Signal peptidase complex subunit 2 (spcs-2) in Caenorhabditis elegans

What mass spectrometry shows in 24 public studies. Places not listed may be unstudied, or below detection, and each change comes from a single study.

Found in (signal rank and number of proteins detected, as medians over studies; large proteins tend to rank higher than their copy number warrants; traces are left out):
* L4 larva; #850 of 6000 (1 study)
* whole animal; #1100 of 5000 (3 studies, 830 to 2200)
* whole body; #1200 of 5200 (6 studies, 870 to 1500)
* intestine; #840 of 2100 (1 study)
* larva; #1100 of 3300 (1 study)
* whole organism; #1300 of 4100 (6 studies, 720 to 2200)
* young adult; #1500 of 5200 (2 studies, 870 to 2200)
* gonad; #1100 of 2500 (1 study)
* dauer larva; #1200 of 3100 (1 study)
* whole worm; #900 of 1400 (1 study)
* adult worm; #1200 of 2100 (1 study)
* gravid adult; #2100 of 3400 (1 study)

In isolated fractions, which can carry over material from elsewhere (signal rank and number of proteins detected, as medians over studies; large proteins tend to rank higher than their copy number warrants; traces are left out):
* L4 larva, mitochondria; #300 of 5900 (1 study)
* whole animal, polysomes; #700 of 2900 (1 study)

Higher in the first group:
* single whole adult Caenorhabditis elegans worms; adult day 10 vs adult day 1: 1.7-fold (n=10)
* insoluble fraction of lysate from non-synchronized hsp-17 deletion Caenorhabditis elegans heated at 37 °C; added Hsp16.2 vs no added chaperone: 1.8-fold (n=4)
* insoluble fraction of lysate from non-synchronized hsp-17 deletion Caenorhabditis elegans heated at 37 °C; added Sip1 vs no added chaperone: 1.9-fold (n=4)

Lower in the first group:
* insoluble protein aggregates from Caenorhabditis elegans; day 6 vs day 0, wild type: 1.6-fold (n=3)

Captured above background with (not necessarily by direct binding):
* GFP-Trap pull-downs from Caenorhabditis elegans; GCN-1 pull-down vs N2 control: quantified only in GCN-1 IP (n=3)

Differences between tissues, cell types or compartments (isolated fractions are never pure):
* Caenorhabditis elegans; gonad vs intestine, single-worm tissue: 2.1-fold lower (n=6)
* Caenorhabditis elegans; gonad vs intestine, tissue pooled from five worms: 1.9-fold lower (n=4)
* Caenorhabditis elegans; gonad vs intestine: 2.9-fold lower (n=3)